## Syringic acid

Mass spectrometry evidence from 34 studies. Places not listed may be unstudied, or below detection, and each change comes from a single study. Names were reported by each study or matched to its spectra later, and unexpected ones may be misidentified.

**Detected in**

  cecal contents (Mus musculus) [4 studies]
  feces (Homo sapiens) [3 studies]
  stool (Homo sapiens) [3 studies]
  feces (Mus musculus) [3 studies]
  plant tissue (Aconitum carmichaelii) [1 study]
  plant tissue (Amorpha fruticosa) [1 study]
  whole plant (Arabidopsis thaliana) [1 study]
  mixed tissues (Ardisia japonica) [1 study]
  plant tissue (Bassia scoparia) [1 study]
  plant tissue (Begonia cucullata) [1 study]
  plant tissue (Bergenia purpurascens) [1 study]
  several tissues (Callistemon rigidus) [1 study]
  plant tissue (Coptis chinensis) [1 study]
  plant tissue (Cyperus rotundus) [1 study]
  fruit (Eriobotrya japonica) [1 study]
  plant extract (Euphorbiaceae) [1 study]
  colonized wood (Exidia glandulosa with Fagus sylvatica) [1 study]
  plant tissue (Glycine max) [1 study]
  edible part (Glycine max) [1 study]
  blood plasma (Homo sapiens) [1 study]
  urine (Homo sapiens) [1 study]
  intestinal lumen (Homo sapiens) [1 study]
  plant tissue (Hypericum longistylum) [1 study]
  plant tissue (Juncus setchuensis) [1 study]
  whole plant (Leonurus japonicus) [1 study]
  silage (Medicago sativa) [1 study]
  colonized wood (Mucidula mucida with Fagus sylvatica) [1 study]
  cecal contents (Mus musculus with Clostridioides difficile) [1 study]
  cecal contents (Mus musculus with Bacteroides thetaiotaomicron with Collinsella aerofaciens with Eubacterium rectale with Parabacteroides distasonis with Edwardsiella tarda) [1 study]
  cecal contents (Mus musculus with Bacteroides thetaiotaomicron with Collinsella aerofaciens with Eubacterium rectale with Parabacteroides distasonis with Edwardsiella tarda with Clostridium sporogenes) [1 study]
  feces (Mus musculus with Bacteroides thetaiotaomicron with Collinsella aerofaciens with Eubacterium rectale with Parabacteroides distasonis with Edwardsiella tarda) [1 study]
  feces (Mus musculus with Bacteroides thetaiotaomicron with Collinsella aerofaciens with Eubacterium rectale with Parabacteroides distasonis with Edwardsiella tarda with Clostridium sporogenes) [1 study]
  urine (Mus musculus) [1 study]
  urine (Mus musculus with Bacteroides thetaiotaomicron with Collinsella aerofaciens with Eubacterium rectale with Parabacteroides distasonis with Edwardsiella tarda) [1 study]
  urine (Mus musculus with Bacteroides thetaiotaomicron with Collinsella aerofaciens with Eubacterium rectale with Parabacteroides distasonis with Edwardsiella tarda with Clostridium sporogenes) [1 study]
  urine (Mus musculus with Bacteroides thetaiotaomicron) [1 study]
  urine (Mus musculus with Clostridium sporogenes) [1 study]
  urine (Mus musculus with Anaerostipes sp.) [1 study]
  urine (Mus musculus with Citrobacter portucalensis) [1 study]
  cecum (Mus musculus with Escherichia coli) [1 study]
  cecum (Mus musculus) [1 study]
  stomach contents (Mus musculus) [1 study]
  proximal small intestine contents (Mus musculus) [1 study]
  mid small intestine contents (Mus musculus) [1 study]
  distal small intestine contents (Mus musculus) [1 study]
  colon contents (Mus musculus) [1 study]
  edible part (Ocimum basilicum) [1 study]
  edible part (Olea europaea) [1 study]
  mixed tissues (Oryza sativa) [1 study]
  plant tissue (Perilla frutescens) [1 study]
  plant tissue (Persicaria chinensis) [1 study]
  edible part (Phaseolus vulgaris) [1 study]
  fruit (Phoenix dactylifera) [1 study]
  leaf (Piper) [1 study]
  plant tissue (Platycodon grandiflorus) [1 study]
  plant tissue (Rostellularia procumbens) [1 study]
  mixed tissues (Sagittaria trifolia) [1 study]
  plant tissue (Schisandra chinensis) [1 study]
  plant tissue (Scutellaria barbata) [1 study]
  plant tissue (Selaginella moellendorffii) [1 study]
  herbarium specimen (Solanum cladotrichum) [1 study]
  fruit core (Solanum lycopersicum) [1 study]
  fruit locular tissue (Solanum lycopersicum) [1 study]
  fruit placenta (Solanum lycopersicum) [1 study]
  seed (Solanum lycopersicum) [1 study]
  stem (Solanum lycopersicum) [1 study]
  plant tissue (Solanum nigrum) [1 study]
  tuber skin (Solanum tuberosum with Colletotrichum coccodes) [1 study]
  root (Sorghum bicolor) [1 study]
  plant tissue (Stachyurus yunnanensis) [1 study]
  plant tissue (Stemona japonica) [1 study]
  grain (Triticum aestivum) [1 study]
  flag leaf (Triticum aestivum) [1 study]
  edible part (Zea mays) [1 study]
  gut (microbial community with Mus musculus) [1 study]
  bike and helmet surfaces (microbial community) [1 study]
  environmental samples (microbial community) [1 study]
  built environment surfaces (microbial community with Homo sapiens) [1 study]
  feces (microbial community with Homo sapiens) [1 study]

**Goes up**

  five-member bacterial community vs germ-free — cecal contents of adult male Swiss Webster mice — 2.4-fold (n=5)
  six-member bacterial community vs germ-free — cecal contents of adult male Swiss Webster mice — 3.1-fold (n=9)
  six-member bacterial community vs germ-free — feces of adult male Swiss Webster mice — 3.5-fold (n=3)
  conventional microbiota vs germ-free — urine of adult male Swiss Webster mice — 1.8-fold (n=3)

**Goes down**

  restraint stress (collected 45 min later) vs naive — caecal contents of adult male conventional C57BL/6J mice — 1.7-fold (n=7)
  amoxicillin vs vehicle — luminal contents of the cecum of C57BL/6 mice — 4.7-fold (n=6)
  amoxicillin vs vehicle — luminal contents of the colon of C57BL/6 mice — 5.8-fold (n=5)
  amoxicillin vs vehicle — luminal contents of the distal small intestine of C57BL/6 mice — 2.5-fold (n=6)
  high temperature vs control temperature, 10 days — flag leaves of stay-green bread wheat genotype — 2.2-fold (n=6)
  amoxicillin vs vehicle — luminal contents of the stomach of C57BL/6 mice — 4.6-fold (n=6)